# hemC – Porphobilinogen deaminase in Staphylococcus aureus

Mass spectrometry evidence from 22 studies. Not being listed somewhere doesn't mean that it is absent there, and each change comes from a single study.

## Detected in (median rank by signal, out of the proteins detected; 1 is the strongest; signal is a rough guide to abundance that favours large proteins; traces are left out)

  cultured cells — #530 of 1300 (20 studies, middle half 390 to 660)

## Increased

  Staphylococcus aureus USA300 JE2 strains grown in Mueller-Hinton broth; monensin-resistant mutant 2 vs susceptible parent strain: 1.4× (n=2)
  secreted proteins from Staphylococcus aureus USA300 LAC cultures grown in TSB; 16 h vs 3 h of growth: 1.5× (n=4)

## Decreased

  Staphylococcus aureus strain BPH2819 cultured cells; pooled human serum (2 h) vs RPMI 1640 medium (2 h): 1.6× (n=6)
  S. aureus Newman cultured in TSB; crizotinib (0.5x MIC, 1 h) vs untreated: 1.5× (n=3)
  S. aureus Newman cultured in TSB; crizotinib (0.5x MIC, 2 h) vs untreated: 1.8× (n=3)
  Staphylococcus aureus USA300 LAC wild-type cells grown in TSB; 500 µM 2,2-dipyridyl (6 h) vs untreated: 1.8× (n=3)
  Staphylococcus aureus JE2 (MRSA) cultures grown on agar; growth on bovine serum vs growth on BHI: 3.4× (n=5)
  Staphylococcus aureus JE2 (MRSA) cultures grown on agar; growth in milk vs growth on BHI: 14× (n=5)
  Staphylococcus aureus JE2 (MRSA) cultures grown on agar; growth in milk vs growth on bovine serum: 3.6× (n=5)